**Metabolite profile of ASCL1-low adherent small cell lung cancer cells from Rb1/Trp53 floxed mice**

Small cell lung cancer cells were derived from tumours of the RP mouse model, in which Rb1 and Trp53 are deleted in the lung. In culture these cells split into two states: neuroendocrine cells high in the transcription factor ASCL1 grow as floating clusters, and non-neuroendocrine ASCL1-low cells attach to the dish. This page covers the adherent ASCL1-low cells, whose polar metabolites were extracted in cold methanol and measured by HILIC LC-MS.

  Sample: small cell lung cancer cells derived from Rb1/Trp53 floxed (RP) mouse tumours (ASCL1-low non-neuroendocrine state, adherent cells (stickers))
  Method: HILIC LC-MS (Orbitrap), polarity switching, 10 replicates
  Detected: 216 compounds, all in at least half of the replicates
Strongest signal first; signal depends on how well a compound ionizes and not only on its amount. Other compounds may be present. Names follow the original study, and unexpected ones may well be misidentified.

  Phosphocholine
  Creatine
  Proline
  Glutathione
  Glutamine
  Glycerophosphocholine
  Arginine
  Citric acid
  Glutamic acid
  Leucine
  Malic acid
  Isoleucine
  GABA
  SM with a 16:0 acyl chain
  Carnitine
  Betaine
  Pyroglutamic acid
  Lactic acid
  4-Hydroxyproline
  Taurine
  Phosphocreatine
  Aspartic acid
  Gluconic acid
  ATP
  Histidine
  Phenylalanine
  Creatinine
  CAR 2:0
  Alanine
  UDP-glucose
  Choline
  2-Oxoglutaric acid
  Valine
  UDP-N-acetylglucosamine
  Pantothenic acid
  Threonine
  N-Acetylaspartic acid
  beta-Alanine
  1-Methylnicotinamide
  Asparagine
  Tyrosine
  S-Adenosylmethionine
  UTP
  CAR 3:0
  Riboflavin
  Methylhistidine
  NAD+
  Ornithine
  CAR 4:0
  2-Furoic acid
  Indole-3-acrylic acid
  Tryptophan
  CAR 5:0
  Pyridoxine
  Aconitic acid
  UDP
  Sphingosine
  ADP
  2-Phosphoglyceric acid or 3-Phosphoglyceric acid
  N6-Methyllysine
  Inositol
  UDP-glucuronic acid
  N-Acetylanthranilic acid
  Uric acid
  Fumaric acid
  2-Hydroxyglutaric acid
  N-Acetylserine
  Serine
  Erythronic acid or Threonic acid
  CTP
  Indole-3-acetic acid
  Hexitol
  5-Aminopentanoic acid
  Deoxycarnitine
  Ophthalmic acid
  Hexose bisphosphate
  Lysine
  N-Acetylhistidine
  Glycine
  1-Aminocyclopropanecarboxylic acid
  Methionine
  Glycerol 2-phosphate
  gamma-Glutamylglycine
  Dihydroxyacetone phosphate
  N6,N6,N6-Trimethyllysine
  Cytosine
  Pyruvic acid
  Glucose
  Dimethylarginine
  N2-Acetylornithine
  Nicotinamide
  N-Acetylputrescine
  4-Methyl-2-oxopentanoic acid
  Allantoin
  Guanidoacetic acid
  Pentose phosphate
  Sphinganine
  GTP
  Cysteinylglycine
  N-Carbamoylaspartic acid
  Succinic acid
  Hypotaurine
  AMP
  Phosphoenolpyruvic acid
  Xanthine
  Fructose 6-phosphate
  Glyceraldehyde 3-phosphate
  Citrulline
  4-Hydroxyphenyllactic acid
  Methionine sulfoxide
  GDP
  CAR 16:0
  dTTP
  Homoarginine
  N-Acetylasparagine
  CDP
  Glycerol 3-phosphate
  Cyclic ADP-ribose
  Thiamine
  CDP-choline
  Glucose 6-phosphate
  Acetyl-beta-methylcholine
  Carnosine
  CMP-N-acetylneuraminic acid
  N-Acetylglutamic acid
  N-Acetylglutamine
  Deoxycytidine
  Sarcosine
  Cystine
  CAR 18:1
  Glutathione disulfide
  N-Acetylneuraminic acid
  Argininosuccinic acid
  Orotidine
  Ribothymidine
  N-Acetylarginine
  Glucosamine 6-phosphate
  N-Acetylmethionine
  S-Adenosylhomocysteine
  Kynurenine
  CAR 6:0
  4-Imidazolone-5-propionic acid
  7-Methylguanine
  Pseudouridine
  Adenosine
  Methionine sulfone
  CAR 14:0
  CAR 4:0;OH
  UMP
  Dihydroorotic acid
  Sedoheptulose 7-phosphate
  Phenylacetylglycine
  CMP
  N-Formylmethionine
  Phenylalanylproline
  7,8-Dihydrobiopterin
  Phosphoethanolamine
  CAR 18:0
  Pentitol
  LPA 18:1
  CAR 16:1
  GDP-fucose
  gamma-Glutamylglutamine
  Orotic acid
  NADPH
  Glucuronic acid
  Homocitrulline
  CAR 4:0;DC
  Biotin
  Methylmalonic acid
  Acetyl-CoA
  Erythritol
  FAD
  NADP+
  p-Cresol sulfate
  2-Oxoisovaleric acid
  CDP-ethanolamine
  Nicotinamide riboside
  CAR 14:1
  dCTP
  Inosine
  Cytidine
  gamma-Glutamylcysteine
  5-Keto-gluconic acid
  Coenzyme A
  Pyridoxal
  GMP
  cAMP
  Uracil
  Hexosamine
  GDP-glucose
  1-Methyladenosine
  epsilon-(gamma-Glutamyl)lysine
  CAR 12:0
  Deoxyadenosine
  dTMP
  Targinine
  Anserine
  CAR 8:0
  NADH
  dATP
  Formiminoglutamic acid
  gamma-Glutamylglutamic acid
  Indole-3-carboxaldehyde
  Uridine
  S-(2-Succinyl)cysteine
  Hypoxanthine
  Xanthosine
  S-Sulfocysteine
  Cystathionine
  IMP
  AICAR
  Kynurenic acid
  Folic acid
  N-Acetylaspartylglutamic acid
  Deoxyuridine

Phosphocholine, creatine, proline, glutathione and glutamine give the strongest signals, a pattern typical of cultured proliferating cells with active phospholipid and creatine metabolism. Peak areas depend on how well each compound ionizes, so ranks between different metabolites are only approximate. The 10 replicates appear to be paired repeats, about two per independent sample, so there are fewer independent samples than columns.